**Probable RNA-binding protein 18 (RBM18), Homo sapiens**

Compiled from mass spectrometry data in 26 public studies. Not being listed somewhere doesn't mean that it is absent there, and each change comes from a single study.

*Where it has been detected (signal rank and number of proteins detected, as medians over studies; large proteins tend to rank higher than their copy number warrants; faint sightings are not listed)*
• K029A cells  no. 3800 of 6600 (1 study)
• cultured breast cell line  no. 3900 of 6900 (1 study)
• urothelial cells (Homo sapiens with BK polyomavirus)  no. 4300 of 7500 (1 study)
• BT-474 cells  no. 3700 of 5600 (1 study)
• urothelial cells  no. 4400 of 7500 (1 study)
• MDA-MB-231 cells  no. 3900 of 5600 (1 study)
• renal proximal tubular epithelial cells (Homo sapiens with BK polyomavirus)  no. 4500 of 7500 (1 study)
• renal proximal tubular epithelial cells  no. 4500 of 7500 (1 study)
• HFFF-TERT fibroblasts (Homo sapiens with human cytomegalovirus)  no. 5000 of 7300 (1 study)
• T-ALL cells  no. 5100 of 7500 (1 study)
• cerebral organoids  no. 5300 of 7800 (1 study)
• OCI-Ly1 cells  no. 5300 of 7900 (1 study)
• HEK293T cells  no. 5700 of 8500 (3 studies, 4600 to 6600)
• lymphoma cell lines  no. 6100 of 9100 (1 study)
• HEK293 cells  no. 7200 of 11000 (1 study)
• SK-MEL-28 cells  no. 7400 of 11000 (1 study)

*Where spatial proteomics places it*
• nucleus  NCI-H1568 cells, NCI-H2009 cells, NCI-H727 cells, HEK293 cells
• ribosome  CFBE41o- cells

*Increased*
• chronic heat stress 39 °C for 1 day vs 37 °C, wild type, in human HEK293T cells: 5.3× (n=3)
• chronic heat stress 39 °C for 4 days vs 37 °C, wild type, in human HEK293T cells: 4.5× (n=3)
• chronic heat stress 39 °C for 1 day vs 37 °C, Hsp90α knockout, in human HEK293T cells: 1.7× (n=3)
• chronic heat stress 39 °C for 4 days vs 37 °C, Hsp90β knockout, in human HEK293T cells: 2.7× (n=3)
• elesclomol with CuCl2 vs vehicle (DMSO), in human HT-1080 fibrosarcoma cells: 1.4× (n=3)
• 8 uM Bortezomib (4 h) vs untreated, proliferative cells, in human IMR90 lung fibroblasts: quantified only in Prolif. + Bortezomib (n=4)
• day 2 vs day 0 of neuronal differentiation, in H9 human embryonic stem cells differentiating into induced neurons by NGN2 induction: 1.5× (n=2)
• day 4 vs day 0 of neuronal differentiation, in H9 human embryonic stem cells differentiating into induced neurons by NGN2 induction: 1.6× (n=2)
• day 6 vs day 0 of neuronal differentiation, in H9 human embryonic stem cells differentiating into induced neurons by NGN2 induction: 1.8× (n=2)
• day 8 vs day 0 of neuronal differentiation, in H9 human embryonic stem cells differentiating into induced neurons by NGN2 induction: 1.4× (n=2); this study has 2 more such comparisons
• 12 h after enzymatic dissociation vs undissociated monolayer, in human induced pluripotent stem cell-derived retinal pigment epithelium monolayers: 1.5× (n=3)

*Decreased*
• A. baumannii outer membrane vesicles (100 μg/ml, 3 h) vs PBS, in human A549 lung epithelial cells: 1.9× (n=5)
• pitavastatin (24 h) vs DMSO, in BRAF-inhibitor resistant cells, in human K029A melanoma cells: 1.4× (n=3)
• pitavastatin (24 h) vs DMSO, in LacZ-expressing cells, in chronically BRAF-inhibitor adapted human K029A melanoma cells: 1.4× (n=3)
• TGF-β1 (10 days) vs untreated, in human MCF10A cells: 1.3× (n=2)
• doxycycline-induced CDS2 knockout vs DMSO vehicle, in human MP41 uveal melanoma cells expressing Cas9 with a doxycycline-inducible CDS2 sgRNA: 1.3× (n=3)
• doxycycline-induced CDS2 knockout vs DMSO vehicle, in human OMM2.5 uveal melanoma cells expressing Cas9 with a doxycycline-inducible CDS2 sgRNA: 1.4× (n=3)
• vvDD-IL2 vaccinia virus infection vs mock, in human PANC-1 pancreatic carcinoma cells: 1.3× (n=4)
• CTCF degradation by IAA (48 h) vs untreated, in human SEM B-cell acute lymphoblastic leukemia cells carrying an auxin-inducible degron on CTCF: 1.4× (n=3)
• MVA infection (4 h) vs mock-infected (4 h), in PMA-differentiated human THP-1 macrophages: 2.2× (n=2)
• MVA infection (12 h) vs mock-infected (12 h), in PMA-differentiated human THP-1 macrophages: 5.5× (n=2)
• MVA infection with cytosine arabinoside (12 h) vs mock-infected (12 h), in PMA-differentiated human THP-1 macrophages: 4.5× (n=2)
• heat-inactivated MVA (12 h) vs mock-infected (12 h), in PMA-differentiated human THP-1 macrophages: 1.7× (n=2)